Title: Mus musculus Neutral alpha-glucosidase C (Ganc)

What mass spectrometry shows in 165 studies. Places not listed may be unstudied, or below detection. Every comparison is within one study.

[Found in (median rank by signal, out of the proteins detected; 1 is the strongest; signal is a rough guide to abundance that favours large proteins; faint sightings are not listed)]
peritoneal mast cells	#370 of 4700 (1 study)
calvaria	#830 of 4600 (1 study)
peritoneal exudate cells	#880 of 4700 (1 study)
forearm bone	#1100 of 6400 (1 study)
saliva	#740 of 2700 (1 study)
pelvis	#1200 of 6100 (1 study)
gonadal adipose tissue	#1300 of 6400 (1 study)
femur	#1300 of 6200 (1 study)
microglia	#1300 of 6100 (8 studies, middle half 1300 to 2100)
blood myeloid cells	#1400 of 6000 (1 study)
marginal zone B cells	#1300 of 4900 (1 study)
splenic marginal zone B cells	#1300 of 4900 (1 study)
forebrain	#1600 of 7600 (1 study)
rectus femoris muscle	#1000 of 2700 (1 study)
natural killer cells	#1400 of 4600 (1 study)
spleen B cells	#1800 of 5900 (2 studies, 1600 to 1900)
brain endothelial cells	#1800 of 5800 (2 studies, 1300 to 2300)
cortical thymic epithelial cells	#1300 of 2900 (1 study)
kidney (Mus musculus with Mouse kidney parvovirus)	#1100 of 2100 (1 study)
midbrain	#1800 of 5100 (1 study)
aortic root	#1300 of 2400 (1 study)
B cells	#2100 of 6000 (3 studies, 1700 to 2300)
cortical GFP-negative cells	#2000 of 4700 (1 study)
subcutaneous white adipose tissue	#2300 of 6100 (3 studies, 1300 to 4100)
glomeruli	#3000 of 9700 (1 study)
fetal liver HSPCs	#1900 of 3800 (1 study)
spleen	#2800 of 8100 (7 studies, 1900 to 5900)
skeletal muscle	#1900 of 3700 (6 studies, 1100 to 3400)
large intestine	#2700 of 7300 (1 study)
naive CD8+ T cells	#2200 of 4700 (2 studies, 2100 to 2400)
subcutaneous adipose tissue	#2600 of 6200 (2 studies, 2400 to 2800)
bone marrow inflammatory monocytes	#2700 of 6700 (1 study)
splenic red pulp macrophages	#2600 of 6400 (1 study)
liver	#2500 of 5700 (37 studies, middle half 2200 to 3300)
kidney tubules	#2700 of 6100 (2 studies, 1900 to 3500)
kidney	#2600 of 5800 (13 studies, middle half 2500 to 3400)
activated B cells	#3100 of 7800 (2 studies, 2500 to 3600)
stomach	#2900 of 7100 (1 study)
quadriceps muscle	#2400 of 4700 (2 studies, 2200 to 2700)
pancreatic islets	#2700 of 5900 (5 studies, 1200 to 4100)
visceral adipose tissue	#3300 of 8700 (1 study)
mesangial cells	#2100 of 3500 (1 study)
cerebrospinal fluid	#1900 of 2800 (1 study)
tibialis anterior muscle	#2000 of 3000 (1 study)
peritoneal macrophages	#3000 of 6800 (1 study)
nucleus pulposus	#2400 of 4300 (1 study)
glomerular endothelial cells	#2500 of 4000 (1 study)
soleus muscle	#2700 of 4900 (4 studies, 1200 to 3400)
thoracic aorta	#3500 of 7900 (1 study)
small intestine	#3100 of 6000 (2 studies, 2800 to 3300)
adipose tissue	#3200 of 6500 (1 study)
lung	#3200 of 6300 (11 studies, middle half 2500 to 4200)
podocytes	#3000 of 5500 (2 studies, 2300 to 3800)
brain	#3600 of 7500 (8 studies, middle half 3200 to 3900)
cultured microglia	#3500 of 7000 (1 study)
astrocytes	#3500 of 6800 (2 studies, 3300 to 3700)
retina	#3600 of 7300 (3 studies, 1600 to 3700)
alveolar type 2 cells	#2600 of 3700 (1 study)
neural retina	#3400 of 6200 (2 studies, 2000 to 4800)
alveolar macrophages	#2700 of 4000 (1 study)
epididymal white adipose tissue	#3000 of 4800 (3 studies, 1300 to 4100)
bone marrow	#3800 of 7600 (2 studies, 3100 to 4500)
brown adipose tissue	#3000 of 4700 (6 studies, 1600 to 4200)
right atrium	#3300 of 5500 (2 studies, 3000 to 3600)
thalamus	#4300 of 8800 (1 study)
kidney glomerulus	#4300 of 8800 (1 study)
liver sinusoidal endothelial cells	#3700 of 6500 (1 study)
spinal cord macrophages	#4200 of 8400 (1 study)
cerebellum	#3800 of 6600 (3 studies, 3700 to 3800)
lung fibroblasts	#3900 of 7100 (1 study)
cortex	#3800 of 6700 (1 study)
hippocampus	#3900 of 6800 (3 studies, 3700 to 4300)
CD4+ T cells	#4000 of 7100 (5 studies, 2500 to 5100)
cerebral cortex	#4000 of 6700 (2 studies, 3500 to 4500)
heart left ventricle	#3600 of 5100 (1 study)
thymus	#4500 of 7900 (2 studies, 4400 to 4500)
sciatic nerve	#4300 of 7000 (3 studies, 2900 to 4900)
mammary xenograft tumor (Homo sapiens with Mus musculus)	#4800 of 8100 (1 study)
striatum	#4300 of 6500 (3 studies, 2000 to 4500)
dorsal root ganglion	#5400 of 8800 (2 studies, 5200 to 5700)
gonadal white adipocytes	#5200 of 7600 (1 study)

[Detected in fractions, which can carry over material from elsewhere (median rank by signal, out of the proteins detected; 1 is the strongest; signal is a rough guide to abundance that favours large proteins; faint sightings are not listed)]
cerebral cortex, cytosol	#1900 of 8200 (1 study)
hippocampus, cytosol	#2100 of 7800 (1 study)
brain microvessels, microvascular fragments	#2400 of 9100 (1 study)

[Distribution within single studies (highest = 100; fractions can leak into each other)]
liver 100, kidney 62, brain 36
microglia 100, cultured microglia 12
subcutaneous white adipose tissue 100, skeletal muscle 97, gonadal adipose tissue 94, heart 75, down to bone marrow 27

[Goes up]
primary B cells from mouse lymph nodes, activated in culture; rapamycin vs no rapamycin, both with anti-IgM + anti-CD40 + IL-4: 1.8x (n=3)
primary B cells from mouse lymph nodes; MYCi361 vs untreated, both activated: 1.7x (n=3)
mouse Ba/F3 cells expressing FLT3-ITD with the insertion in the juxtamembrane domain; quizartinib (24 h) vs untreated: 2.8x (n=4)
brain of C57BL/6J mice; 4 weeks vs 1 week of age: 2.6x (n=9)
C2C12 mouse myoblast cells; Zbed6 knockout vs wild type: 1.9x
kidney of C57BL/6J mice; 4 weeks vs 1 week of age: 2.1x (n=10)
quiescent primary lung fibroblasts from mice, grown to confluence in culture; 450 mOsm/l medium vs 350 mOsm/l control, both at 37 °C: 1.5x (n=2)
cultured primary mouse mast cells; IgE and IL-33 vs untreated: 1.6x (n=4)
spleen of C57BL/6J mice; 4 weeks vs 1 week of age: 3.5x (n=10)

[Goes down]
primary B cells from mouse lymph nodes, activated in culture; LPS + IL-4 stimulation vs naive: 3.4x (n=3)
primary B cells from mouse lymph nodes; activated vs naive: 4.2x (n=3)
CD19+ B cells sorted from lymph nodes of adult C57BL/6 mice; LPS and IL-4 (24 h) vs naive: 2.6x (n=3)
B cells purified from lymph nodes of adult C57BL/6 mice; anti-CD40 (40 h) vs naive: 1.8x (n=3)
B cells purified from lymph nodes of adult C57BL/6 mice; anti-CD40 + IL-4 (40 h) vs naive: 6.2x (n=3)
B cells purified from lymph nodes of adult C57BL/6 mice; anti-IgM (40 h) vs naive: 7.6x (n=3)
B cells purified from lymph nodes of adult C57BL/6 mice; anti-IgM + anti-CD40 (40 h) vs naive: 10x (n=3); this study has 2 more such comparisons
membrane fraction of bone marrow cells from INR leukemic mice co-cultured with bone marrow endothelial cells; Compound 27 Elovl1 inhibitor (7 days) vs vehicle: 1.8x (n=3)
primary CD4+ T cells from mice transduced with an empty vector; CD3/CD28 activation for 24 h vs non-stimulated, empty vector: 1.8x (n=4)
primary CD4+ T cells from mice transduced with an empty vector; CD3/CD28 activation for 48 h vs non-stimulated, empty vector: 2.3x (n=4)
CD8+ T cells from wild-type mice; CD3/CD28 stimulation for 48 h vs not stimulated, Foxk1 knockout: 4.9x (n=4)
medium conditioned for 24 h by gonadal white adipose tissue adipocytes from high-fat-diet-fed mice; medium from Atg7 knockout adipocytes vs medium from wild type adipocytes, both on high-fat diet: 1.8x (n=4)
pancreatic islets of female mice; beta-cell Vps41 knockout vs floxed control: 2.2x (n=3)
sorted male germ cells from mouse testis; early pachytene vs zygotene spermatocytes: 1.6x (n=3)
sorted male germ cells from mouse testis; early diplotene vs late pachytene spermatocytes: quantified only in Late pachytene (n=3)

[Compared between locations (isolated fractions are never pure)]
Mus musculus; cTECs vs mTECs: 1.5x higher (n=3)
Mus musculus; kidney vs brain: 1.7x higher (n=2)
Mus musculus; kidney vs brain: 1.4x higher (n=2)
Mus musculus; liver vs brain: 2.8x higher (n=2)
Mus musculus; liver vs brain: 1.4x higher (n=2)
Mus musculus; pDC vs cDC2: 1.6x lower (n=4)
Mus musculus; thymus vs spleen: quantified only in spleen (n=3)

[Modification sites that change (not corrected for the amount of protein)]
S822 phosphorylation (Q8BVW0): mouse 3T3-L1 adipocytes differentiated in culture; dexamethasone vs untreated, both insulin-stimulated: 6.1x lower (n=4)
S822 phosphorylation (Q8BVW0): mouse 3T3-L1 adipocytes differentiated in culture; dexamethasone vs untreated, both unstimulated: 6.1x lower (n=4)